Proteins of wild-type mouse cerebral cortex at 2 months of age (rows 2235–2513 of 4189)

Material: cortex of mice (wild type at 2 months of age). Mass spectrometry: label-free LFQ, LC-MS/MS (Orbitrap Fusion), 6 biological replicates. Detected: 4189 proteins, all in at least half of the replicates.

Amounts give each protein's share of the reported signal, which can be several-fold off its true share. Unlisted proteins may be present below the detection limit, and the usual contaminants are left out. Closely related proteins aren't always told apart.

rank	gene	accession	protein	amount (ppm)
2235	Arf4	P61750	ADP-ribosylation factor 4	19
2236	Ufd1	P70362	Ubiquitin recognition factor in ER-associated degradation protein 1	19
2237	Adcy2	Q80TL1	Adenylate cyclase type 2	19
2238	Pkp4	Q68FH0	Plakophilin-4	19
2239	Slk	O54988	STE20-like serine/threonine-protein kinase	19
2240	Agpat4	Q8K4X7	1-acyl-sn-glycerol-3-phosphate acyltransferase delta	19
2241	Arf1	P84078	ADP-ribosylation factor 1	19
2242	Lman2	Q9DBH5	Vesicular integral-membrane protein VIP36	19
2243	Sh3kbp1	Q8R550	SH3 domain-containing kinase-binding protein 1	19
2244	Serpina1e	Q00898	Alpha-1-antitrypsin 1-5	19
2245	Lpcat4	Q6NVG1	Lysophospholipid acyltransferase LPCAT4	19
2246	Elfn2	Q68FM6	Protein phosphatase 1 regulatory subunit 29	19
2247	Cpt1a	P97742	Carnitine O-palmitoyltransferase 1, liver isoform	19
2248	Msrb2	Q78J03	Methionine-R-sulfoxide reductase B2, mitochondrial	19
2249	Elmo2	Q8BHL5	Engulfment and cell motility protein 2	19
2250	Nol3	Q9D1X0	Nucleolar protein 3	19
2251	Scfd1	Q8BRF7	Sec1 family domain-containing protein 1	19
2252	Slc6a7	Q6PGE7	Sodium-dependent proline transporter	19
2253	Tra2b	P62996	Transformer-2 protein homolog beta	19
2254	Oplah	Q8K010	5-oxoprolinase	19
2255	Cnn3	Q9DAW9	Calponin-3	19
2256	Sms	P97355	Spermine synthase	19
2257	Hacd2	Q9D3B1	Very-long-chain (3R)-3-hydroxyacyl-CoA dehydratase 2	19
2258	Abcb8	Q9CXJ4	Mitochondrial potassium channel ATP-binding subunit	19
2259	Ptgr3	Q8BGC4	Prostaglandin reductase-3	19
2260	Brcc3	P46737	Lys-63-specific deubiquitinase BRCC36	19
2261	Mtmr9	Q9Z2D0	Myotubularin-related protein 9	19
2262	Rnf123	Q5XPI3	E3 ubiquitin-protein ligase RNF123	19
2263	Purg	Q8R4E6	Purine-rich element-binding protein gamma	18
2264	Them6	Q80ZW2	Protein THEM6	18
2265	Mcee	Q9D1I5	Methylmalonyl-CoA epimerase, mitochondrial	18
2266	Trim32	Q8CH72	E3 ubiquitin-protein ligase TRIM32	18
2267	Emd	O08579	Emerin	18
2268	Necab1	Q8BG18	N-terminal EF-hand calcium-binding protein 1	18
2269	Coro2a	Q8C0P5	Coronin-2A	18
2270	Camkk1	Q8VBY2	Calcium/calmodulin-dependent protein kinase kinase 1	18
2271	Bag5	Q8CI32	BAG family molecular chaperone regulator 5	18
2272	Scoc	Q78YZ6	Short coiled-coil protein	18
2273	Micu3	Q9CTY5	Calcium uptake protein 3, mitochondrial	18
2274	Dmwd	Q08274	Dystrophia myotonica WD repeat-containing protein	18
2275	Ap1s1	P61967	AP-1 complex subunit sigma-1A	18
2276	Grm7	Q68ED2	Metabotropic glutamate receptor 7	18
2277	Fhl1	P97447	Four and a half LIM domains protein 1	18
2278	Nploc4	P60670	Nuclear protein localization protein 4 homolog	18
2279	Csnk1g3	Q8C4X2	Casein kinase I isoform gamma-3	18
2280	Cdkl5	Q3UTQ8	Cyclin-dependent kinase-like 5	18
2281	Fam177a1	Q8BR63	Protein FAM177A1	18
2282	Ankfy1	Q810B6	Rabankyrin-5	18
2283	Syt12	Q920N7	Synaptotagmin-12	18
2284	Lamtor5	Q9D1L9	Ragulator complex protein LAMTOR5	18
2285	Camk1	Q91YS8	Calcium/calmodulin-dependent protein kinase type 1	18
2286	Snu13	Q9D0T1	NHP2-like protein 1	18
2287	Kpna1	Q60960	Importin subunit alpha-5	18
2288	Atpaf1	Q811I0	ATP synthase mitochondrial F1 complex assembly factor 1	18
2289	Isca2	Q9DCB8	Iron-sulfur cluster assembly 2 homolog, mitochondrial	18
2290	Plxna2	P70207	Plexin-A2	18
2291	Gucy1a1	Q9ERL9	Guanylate cyclase soluble subunit alpha-1	18
2292	Adprs	Q8CG72	ADP-ribosylhydrolase ARH3	18
2293	Ppp6r2	Q8R3Q2	Serine/threonine-protein phosphatase 6 regulatory subunit 2	18
2294	Diaph1	O08808	Protein diaphanous homolog 1	18
2295	Ptgds	O09114	Prostaglandin-H2 D-isomerase	18
2296	Tmx1	Q8VBT0	Thioredoxin-related transmembrane protein 1	18
2297	Rps6ka2	Q9WUT3	Ribosomal protein S6 kinase alpha-2	18
2298	Smpd3	Q9JJY3	Sphingomyelin phosphodiesterase 3	18
2299	Phaf1	Q922R1	Phagosome assembly factor 1	18
2300	Sf3a1	Q8K4Z5	Splicing factor 3A subunit 1	18
2301	Adgrb3	Q80ZF8	Adhesion G protein-coupled receptor B3	18
2302	Chp1	P61022	Calcineurin B homologous protein 1	18
2303	Eif2s2	Q99L45	Eukaryotic translation initiation factor 2 subunit 2	18
2304	Elp1	Q7TT37	Elongator complex protein 1	18
2305	Cnpy2	Q9QXT0	Protein canopy homolog 2	18
2306	Ptbp1	P17225	Polypyrimidine tract-binding protein 1	18
2307	Gde1	Q9JL56	Glycerophosphodiester phosphodiesterase 1	18
2308	Rab8a	P55258	Ras-related protein Rab-8A	18
2309	Bcap31	Q61335	B-cell receptor-associated protein 31	17
2310	Fam136a	Q9CR98	Protein FAM136A	17
2311	Srsf10	Q9R0U0	Serine/arginine-rich splicing factor 10	17
2312	Rab23	P35288	Ras-related protein Rab-23	17
2313	Stt3b	Q3TDQ1	Dolichyl-diphosphooligosaccharide--protein glycosyltransferase subunit STT3B	17
2314	Gstm7	Q80W21	Glutathione S-transferase Mu 7	17
2315	Myg1	Q9JK81	MYG1 exonuclease	17
2316	Plcg1	Q62077	1-phosphatidylinositol 4,5-bisphosphate phosphodiesterase gamma-1	17
2317	Vac14	Q80WQ2	Protein VAC14 homolog	17
2318	Slc9a6	A1L3P4	Sodium/hydrogen exchanger 6	17
2319	Acss1	Q99NB1	Acetyl-coenzyme A synthetase 2-like, mitochondrial	17
2320	Abracl	Q4KML4	Costars family protein ABRACL	17
2321	Mtres1	Q9CQF4	Mitochondrial transcription rescue factor 1	17
2322	Scyl2	Q8CFE4	SCY1-like protein 2	17
2323	Lamtor2	Q9JHS3	Ragulator complex protein LAMTOR2	17
2324	Acbd6	Q9D061	Acyl-CoA-binding domain-containing protein 6	17
2325	Armc8	Q9DBR3	Armadillo repeat-containing protein 8	17
2326	Plxnb1	Q8CJH3	Plexin-B1	17
2327	Thrap3	Q569Z6	Thyroid hormone receptor-associated protein 3	17
2328	Arsb	P50429	Arylsulfatase B	17
2329	Babam2	Q8K3W0	BRISC and BRCA1-A complex member 2	17
2330	Pkia	P63248	cAMP-dependent protein kinase inhibitor alpha	17
2331	Cpsf6	Q6NVF9	Cleavage and polyadenylation specificity factor subunit 6	17
2332	Ptrhd1	D3Z4S3	Putative peptidyl-tRNA hydrolase PTRHD1	17
2333	Pcbp3	P57722	Poly(rC)-binding protein 3	17
2334	Supt5h	O55201	Transcription elongation factor SPT5	17
2335	Cygb	Q9CX80	Cytoglobin	17
2336	Chd4	Q6PDQ2	Chromodomain-helicase-DNA-binding protein 4	17
2337	Lamp2	P17047	Lysosome-associated membrane glycoprotein 2	17
2338	Clint1	Q99KN9	Clathrin interactor 1	17
2339	Rasal2	D3YUS5	RAS protein activator like 2	17
2340	Sf1	Q64213	Splicing factor 1	17
2341	Dnaja4	Q9JMC3	DnaJ homolog subfamily A member 4	17
2342	Eppk1	Q8R0W0	Epiplakin	17
2343	Ctnna1	P26231	Catenin alpha-1	17
2344	Ecpas	Q6PDI5	Proteasome adapter and scaffold protein ECM29	17
2345	Pfdn4	E9Q6U4	Prefoldin subunit 4	17
2346	Trappc8	E9PY51	Trafficking protein particle complex 8	17
2347	Dtna	Q9D2N4	Dystrobrevin alpha	17
2348	Slc44a2	Q8BY89	Choline transporter-like protein 2	17
2349	Acin1	Q9JIX8	Apoptotic chromatin condensation inducer in the nucleus	17
2350	Pgrmc2	Q80UU9	Membrane-associated progesterone receptor component 2	17
2351	Slc25a27	Q9D6D0	Mitochondrial uncoupling protein 4	17
2352	G3bp1	P97855	Ras GTPase-activating protein-binding protein 1	17
2353	Pik3r4	Q8VD65	Phosphoinositide 3-kinase regulatory subunit 4	17
2354	Stx16	Q8BVI5	Syntaxin-16	17
2355	Syt1	D3Z7R4		17
2356	Anln	Q8K298	Anillin	17
2357	Sf3b2	Q3UJB0	Splicing factor 3B subunit 2	17
2358	Prrt1	O35449	Proline-rich transmembrane protein 1	16
2359	Exoc6b	A6H5Z3	Exocyst complex component 6B	16
2360	Eif3g	Q9Z1D1	Eukaryotic translation initiation factor 3 subunit G	16
2361	Pde4b	Q8VBU5	Phosphodiesterase	16
2362	Snta1	Q61234	Alpha-1-syntrophin	16
2363	Rbm8a	Q9CWZ3	RNA-binding protein 8A	16
2364	Wdr54	Q9R0D8	WD repeat-containing protein 54	16
2365	C1qa	P98086	Complement C1q subcomponent subunit A	16
2366	Ahnak	E9Q616	AHNAK nucleoprotein	16
2367	Fbl	P35550	rRNA 2'-O-methyltransferase fibrillarin	16
2368	Fam169a	Q5XG69	Soluble lamin-associated protein of 75 kDa	16
2369	Ubxn1	Q922Y1	UBX domain-containing protein 1	16
2370	Usp46	P62069	Ubiquitin carboxyl-terminal hydrolase 46	16
2371	Rgs20	Q9QZB1	Regulator of G-protein signaling 20	16
2372	Vps11	Q91W86	Vacuolar protein sorting-associated protein 11 homolog	16
2373	Rab4a	P56371	Ras-related protein Rab-4A	16
2374	2310061I04Rik	B8JJ69	RIKEN cDNA 2310061I04 gene	16
2375	Vcam1	P29533	Vascular cell adhesion protein 1	16
2376	Stxbp6	Q8R3T5	Syntaxin-binding protein 6	16
2377	Dab2ip	Q3UHC7	Disabled homolog 2-interacting protein	16
2378	Acap2	Q6ZQK5	Arf-GAP with coiled-coil, ANK repeat and PH domain-containing protein 2	16
2379	Dgkg	Q91WG7	Diacylglycerol kinase gamma	16
2380	Lpgat1	Q91YX5	Acyl-CoA:lysophosphatidylglycerol acyltransferase 1	16
2381	Acads	Q07417	Short-chain specific acyl-CoA dehydrogenase, mitochondrial	16
2382	Apoa2	P09813	Apolipoprotein A-II	16
2383	Scn1b	P97952	Sodium channel regulatory subunit beta-1	16
2384	Abcf2	Q99LE6	ATP-binding cassette sub-family F member 2	16
2385	Ppp1r12b	Q8BG95	Protein phosphatase 1 regulatory subunit 12B	16
2386	Bckdhb	Q6P3A8	2-oxoisovalerate dehydrogenase subunit beta, mitochondrial	16
2387	Oscp1	Q8BHW2	Protein OSCP1	16
2388	Irgq	Q8VIM9	Immunity-related GTPase family Q protein	16
2389	Rab8b	P61028	Ras-related protein Rab-8B	16
2390	Chmp7	Q8R1T1	Charged multivesicular body protein 7	16
2391	Gabra2	P26048	Gamma-aminobutyric acid receptor subunit alpha-2	16
2392	Kifap3	P70188	Kinesin-associated protein 3	16
2393	Slirp	Q9D8T7	SRA stem-loop-interacting RNA-binding protein, mitochondrial	16
2394	Asl	Q91YI0	Argininosuccinate lyase	16
2395	Opa3	Q505D7	Optic atrophy 3 protein homolog	16
2396	Htra2	Q9JIY5	Serine protease HTRA2, mitochondrial	16
2397	Bub3	Q9WVA3	Mitotic checkpoint protein BUB3	16
2398	Nup155	Q99P88	Nuclear pore complex protein Nup155	15
2399	Srp72	F8VQC1	Signal recognition particle subunit SRP72	15
2400	Psme2	P97372	Proteasome activator complex subunit 2	15
2401	Akr1e2	Q9DCT1	1,5-anhydro-D-fructose reductase	15
2402	Nadk2	Q8C5H8	NAD kinase 2, mitochondrial	15
2403	Chmp3	Q9CQ10	Charged multivesicular body protein 3	15
2404	Rras	P10833	Ras-related protein R-Ras	15
2405	Denr	Q9CQJ6	Density-regulated protein	15
2406	Ddx19b	Q8R3C7	RNA helicase	15
2407	Atxn2l	Q7TQH0	Ataxin-2-like protein	15
2408	Crat	P47934	Carnitine O-acetyltransferase	15
2409	Dcaf7	P61963	DDB1- and CUL4-associated factor 7	15
2410	Arhgdib	Q61599	Rho GDP-dissociation inhibitor 2	15
2411	Sf3a3	Q9D554	Splicing factor 3A subunit 3	15
2412	Macrod1	Q922B1	ADP-ribose glycohydrolase MACROD1	15
2413	Plch2	A2AP18	1-phosphatidylinositol 4,5-bisphosphate phosphodiesterase eta-2	15
2414	Tcp11l1	Q8BTG3	T-complex protein 11-like protein 1	15
2415	Gga3	Q8BMI3	ADP-ribosylation factor-binding protein GGA3	15
2416	Ndel1	Q9ERR1	Nuclear distribution protein nudE-like 1	15
2417	Gprc5b	Q923Z0	G-protein coupled receptor family C group 5 member B	15
2418	Tigar	Q8BZA9	Fructose-2,6-bisphosphatase TIGAR	15
2419	Anxa2	P07356	Annexin A2	15
2420	Atp9a	O70228	Probable phospholipid-transporting ATPase IIA	15
2421	Fam131b	Q3TY60	Protein FAM131B	15
2422	Tpr	F6ZDS4	Nucleoprotein TPR	15
2423	Pcsk2	P21661	Neuroendocrine convertase 2	15
2424	Map7d2	A2AG50	MAP7 domain-containing protein 2	15
2425	Rin1	Q921Q7	Ras and Rab interactor 1	15
2426	Ccdc47	Q9D024	PAT complex subunit CCDC47	15
2427	Nmt2	O70311	Glycylpeptide N-tetradecanoyltransferase 2	15
2428	Ngly1	Q9JI78	Peptide-N(4)-(N-acetyl-beta-glucosaminyl)asparagine amidase	15
2429	Tpm2	P58774	Tropomyosin beta chain	15
2430	Cdk17	Q8K0D0	Cyclin-dependent kinase 17	15
2431	Rwdd1	Q9CQK7	RWD domain-containing protein 1	15
2432	Chchd2	Q9D1L0	Coiled-coil-helix-coiled-coil-helix domain-containing protein 2	15
2433	Bclaf1	Q8K019	Bcl-2-associated transcription factor 1	15
2434	Dhrs4	Q99LB2	Dehydrogenase/reductase SDR family member 4	15
2435	Trp53i11	Q4QQM4	Tumor protein p53-inducible protein 11	15
2436	Mon2	Q80TL7	Protein MON2 homolog	15
2437	Hcn2	O88703	Potassium/sodium hyperpolarization-activated cyclic nucleotide-gated channel 2	15
2438	Crtc1	Q68ED7	CREB-regulated transcription coactivator 1	15
2439	Ddi2	A2ADY9	Protein DDI1 homolog 2	15
2440	Map2k2	Q63932	Dual specificity mitogen-activated protein kinase kinase 2	15
2441	Sec24b	Q80ZX0	SEC24 homolog B, COPII coat complex component	15
2442	Vps25	Q9CQ80	Vacuolar protein-sorting-associated protein 25	15
2443	Nwd2	Q6P5U7	NACHT and WD repeat domain-containing protein 2	15
2444	H1-1	P43275	Histone H1.1	15
2445	Get4	Q9D1H7	Golgi to ER traffic protein 4 homolog	15
2446	Tbl1xr1	Q8BHJ5	F-box-like/WD repeat-containing protein TBL1XR1	14
2447	Gipc1	Q9Z0G0	PDZ domain-containing protein GIPC1	14
2448	Arl15	Q8BGR6	ADP-ribosylation factor-like protein 15	14
2449	Mydgf	Q9CPT4	Myeloid-derived growth factor	14
2450	Trappc5	Q9CQA1	Trafficking protein particle complex subunit 5	14
2451	Skic8	Q9ERF3	Superkiller complex protein 8	14
2452	Rasgrf1	P27671	Ras-specific guanine nucleotide-releasing factor 1	14
2453	Chmp6	P0C0A3	Charged multivesicular body protein 6	14
2454	Isca1	Q9D924	Iron-sulfur cluster assembly 1 homolog, mitochondrial	14
2455	Tm9sf2	P58021	Transmembrane 9 superfamily member 2	14
2456	Rab24	P35290	Ras-related protein Rab-24	14
2457	Itm2b	O89051	Integral membrane protein 2B	14
2458	Lynx1	Q9WVC2	Ly-6/neurotoxin-like protein 1	14
2459	Wdr82	Q8BFQ4	WD repeat-containing protein 82	14
2460	Scg5	P12961	Neuroendocrine protein 7B2	14
2461	Snrpe	P62305	Small nuclear ribonucleoprotein E	14
2462	Habp4	Q9JKS5	Intracellular hyaluronan-binding protein 4	14
2463	Akap7	O55074	A-kinase anchor protein 7 isoform alpha	14
2464	Man2c1	Q91W89	Alpha-mannosidase 2C1	14
2465	Becn1	O88597	Beclin-1	14
2466	Trappc4	Q9ES56	Trafficking protein particle complex subunit 4	14
2467	Lamp1	P11438	Lysosome-associated membrane glycoprotein 1	14
2468	Ubl4a	P21126	Ubiquitin-like protein 4A	14
2469	Camsap1	A2AHC3	Calmodulin-regulated spectrin-associated protein 1	14
2470	Cd34	Q64314	Hematopoietic progenitor cell antigen CD34	14
2471	Wnk2	Q3UH66	Serine/threonine-protein kinase WNK2	14
2472	Vps18	Q8R307	Vacuolar protein sorting-associated protein 18 homolog	14
2473	Tmem263	Q9DAM7	Transmembrane protein 263	14
2474	Dgki	D3YWQ0	Diacylglycerol kinase iota	14
2475	Eml1	Q05BC3	Echinoderm microtubule-associated protein-like 1	14
2476	Cnot1	Q6ZQ08	CCR4-NOT transcription complex subunit 1	14
2477	Trpv2	Q9WTR1	Transient receptor potential cation channel subfamily V member 2	14
2478	Atp1a4	Q9WV27	Sodium/potassium-transporting ATPase subunit alpha-4	14
2479	Reps1	O54916	RalBP1-associated Eps domain-containing protein 1	14
2480	Stx6	Q9JKK1	Syntaxin-6	14
2481	Acss2	Q9QXG4	Acetyl-coenzyme A synthetase, cytoplasmic	14
2482	Wdr26	Q8C6G8	WD repeat-containing protein 26	14
2483	Tjp2	Q9Z0U1	Tight junction protein 2	14
2484	Gfm1	Q8K0D5	Elongation factor G, mitochondrial	14
2485	Rraga	Q80X95	Ras-related GTP-binding protein A	14
2486	Mtap	Q9CQ65	S-methyl-5'-thioadenosine phosphorylase	14
2487	Actl6b	Q99MR0	Actin-like protein 6B	14
2488	Ehd4	Q9EQP2	EH domain-containing protein 4	14
2489	Fgb	Q8K0E8	Fibrinogen beta chain	14
2490	Chm	Q9QXG2	Rab proteins geranylgeranyltransferase component A 1	14
2491	Mrps27	Q8BK72	Small ribosomal subunit protein mS27	14
2492	Ctps2	P70303	CTP synthase 2	14
2493	Pik3c3	Q6PF93	Phosphatidylinositol 3-kinase catalytic subunit type 3	14
2494	Tmsb15b1	A2AF33	Thymosin beta	14
2495	Lamtor3	O88653	Ragulator complex protein LAMTOR3	14
2496	Emb	P21995	Embigin	14
2497	Cpped1	Q8BFS6	Serine/threonine-protein phosphatase CPPED1	14
2498	Stim1	P70302	Stromal interaction molecule 1	14
2499	Elmod1	Q3V1U8	ELMO domain-containing protein 1	14
2500	Zfr	O88532	Zinc finger RNA-binding protein	14
2501	Ppp2r5b	Q6PD28	Serine/threonine-protein phosphatase 2A 56 kDa regulatory subunit beta isoform	13
2502	Gamt	O35969	Guanidinoacetate N-methyltransferase	13
2503	Cd82	P40237	CD82 antigen	13
2504	Nrbp1	Q99J45	Nuclear receptor-binding protein	13
2505	Top2b	Q64511	DNA topoisomerase 2-beta	13
2506	Mcam	Q8R2Y2	Cell surface glycoprotein MUC18	13
2507	Cbx5	Q61686	Chromobox protein homolog 5	13
2508	Pitpnb	P53811	Phosphatidylinositol transfer protein beta isoform	13
2509	Ca4	Q64444	Carbonic anhydrase 4	13
2510	Synrg	V9GX40	Synergin, gamma	13
2511	Enah	Q03173	Protein enabled homolog	13
2512	Specc1	Q5SXY1	Cytospin-B	13
2513	Commd9	Q8K2Q0	COMM domain-containing protein 9	13